# Proteins co-immunoprecipitated with eIF4E4 from nutritionally stressed Trypanosoma cruzi epimastigotes

Trypanosoma cruzi Dm28c epimastigotes were starved for 2 hours in triatomine artificial urine (TAU), a nutrient-poor medium, then lysed by nitrogen cavitation. The lysates were immunoprecipitated with an antibody against the cap-binding protein eIF4E4 and compared with control IgG precipitates from the same stressed cells. Trypanosomes express several eIF4E, eIF4G and poly(A)-binding protein paralogues at once, and these assemble into distinct eIF4F complexes.

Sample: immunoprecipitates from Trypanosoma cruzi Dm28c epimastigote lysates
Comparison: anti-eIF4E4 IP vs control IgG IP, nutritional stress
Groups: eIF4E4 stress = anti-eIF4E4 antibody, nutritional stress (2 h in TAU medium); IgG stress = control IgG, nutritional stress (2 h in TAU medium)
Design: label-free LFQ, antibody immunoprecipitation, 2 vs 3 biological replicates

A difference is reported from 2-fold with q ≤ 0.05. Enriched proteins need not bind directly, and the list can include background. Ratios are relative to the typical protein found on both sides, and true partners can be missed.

Of 196 proteins compared, 50 were enriched.

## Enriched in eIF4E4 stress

| gene name | protein name | fold change | replicates agreeing |
| --- | --- | --- | --- |
| C4B63_2g331 | Polyadenylate-binding protein | 94× | 2/2 |
| C4B63_85g83 | Eukaryotic initiation factor 4A-1 | 12× | 2/2 |
| C4B63_48g134 | Clathrin heavy chain | 11× | 2/2 |
| C4B63_295g22 | Thioredoxin domain-containing protein | 9.6× | 2/2 |
| C4B63_2g319 | C3H1-type domain-containing protein | 8.7× | 2/2 |
| C4B63_252g14 | zinc-finger protein | 5× | 2/2 |
| C4B63_13g156 | Tr-type G domain-containing protein | 4.9× | 2/2 |
| C4B63_9g319 | Putative heterogeneous nuclear ribonucleoprotein H/F | 4.8× | 2/2 |
| C4B63_5g413 | MRP domain-containing protein | 4.5× | 2/2 |
| C4B63_4g429 | Putative RNA-binding protein | 4.5× | 2/2 |
| C4B63_51g844c | DNA/RNA-binding protein Alba-like domain-containing protein | 4.4× | 2/2 |
| C4B63_75g56 | CHAT domain containing protein | 4.2× | 2/2 |
| C4B63_18g156 | protein mkt1 | 4× | 2/2 |
| C4B63_51g842c | DNA/RNA-binding protein Alba-like domain-containing protein | 3.8× | 2/2 |
| C4B63_44g118 | Uncharacterized protein | 3.8× | 2/2 |
| C4B63_19g26 | Guide RNA-binding protein of 21 kDa | 3.3× | 2/2 |
| C4B63_91g34 | conserved hypothetical protein | 3.1× | 2/2 |
| C4B63_21g42 | Putative PAB1-binding protein | 3× | 2/2 |
| C4B63_16g95 | conserved hypothetical protein | 2.9× | 2/2 |
| C4B63_2g174 | Polyadenylate-binding protein | 2.9× | 2/2 |
| C4B63_85g50 | conserved hypothetical protein | 2.8× | 2/2 |
| C4B63_26g228 | MIF4G domain-containing protein | 2.8× | 2/2 |
| C4B63_58g101 | Elongation factor 1-alpha | 2.7× | 2/2 |
| C4B63_7g313 | Putative amidinotransferase | 2.7× | 2/2 |
| C4B63_28g38 | WD40/YVTN repeat-like-containing protein | 2.7× | 2/2 |
| C4B63_17g131 | Putative G5-interacting protein | 2.4× | 2/2 |
| C4B63_85g53 | AMP-binding domain-containing protein | 2.3× | 2/2 |
| C4B63_81g102 | Chaperonin HSP60, mitochondrial | 2.3× | 2/2 |
| C4B63_38g46 | Double RNA binding domain protein 3 | 2.2× | 2/2 |
| C4B63_13g352 | Putative cytosolic nonspecific dipeptidase | 2.2× | 2/2 |
| C4B63_7g210 | Alba domain-containing protein | 2.2× | 2/2 |
| C4B63_297g10 | RRM domain-containing protein | 2.2× | 2/2 |
| C4B63_4g427 | C3H1-type domain-containing protein | 2.2× | 2/2 |
| C4B63_72g97 | GRAM domain-containing protein | 2.1× | 2/2 |
| C4B63_19g123 | Putative RNA-binding protein | 2.1× | 2/2 |

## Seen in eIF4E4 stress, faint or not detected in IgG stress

| gene | description | replicates detected |
| --- | --- | --- |
| C4B63_42g204 | Eukaryotic translation initiation factor 4E-4 | 2/2 |
| C4B63_55g173 | Eukaryotic translation initiation factor 4 gamma 3 | 2/2 |
| C4B63_42g205 | Eukaryotic translation initiation factor 4E-4 | 2/2 |
| C4B63_31g99 | Guanine nucleotide-binding protein subunit beta-like protein | 2/2 |
| C4B63_51g189 | Putative ras-related protein RAB5B | 2/2 |
| C4B63_7g110 | Uncharacterized protein | 2/2 |
| C4B63_104g106 | Symplekin C-terminal domain-containing protein | 2/2 |
| C4B63_44g179 | Putative RNA-binding protein | 2/2 |
| C4B63_22g77 | conserved hypothetical protein | 2/2 |
| C4B63_35g116 | Chorein N-terminal domain-containing protein | 2/2 |
| C4B63_18g173 | Uncharacterized protein | 2/2 |
| C4B63_49g113 | Guanine nucleotide-binding protein subunit beta-like protein | 2/2 |
| C4B63_2g564 | mRNA export factor MEX67 | 2/2 |
| C4B63_35g119 | VPS13_C domain-containing protein | 2/2 |
| C4B63_18g260 | TPR_REGION domain-containing protein | 2/2 |

Poly(A)-binding protein is the most strongly enriched protein. It comes with eIF4A-1, and eIF4G3 is detected only in the eIF4E4 precipitates, which together make up a cap-binding eIF4F complex. A second poly(A)-binding protein, a PAB1-binding protein, MKT1, Alba-domain proteins and CCCH zinc-finger proteins are also enriched, a set of mRNA-binding regulators that fits a complex still holding its mRNAs under stress.